bfr Bacterioferritin, Bordetella pertussis

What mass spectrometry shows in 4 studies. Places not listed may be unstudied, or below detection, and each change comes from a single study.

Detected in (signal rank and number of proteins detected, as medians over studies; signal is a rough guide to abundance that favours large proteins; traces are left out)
* cultured cells [#180 of 1500 (4 studies, 12 to 460)]

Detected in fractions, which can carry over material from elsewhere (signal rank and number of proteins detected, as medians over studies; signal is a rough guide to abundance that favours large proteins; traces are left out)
* cultured cells, culture medium [#130 of 710 (1 study)]

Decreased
* JN1 rplN 5'-UTR mutant vs wild type, in Bordetella pertussis Tohama I bacterial cells grown in Stainer-Scholte medium: 2.5-fold (n=3)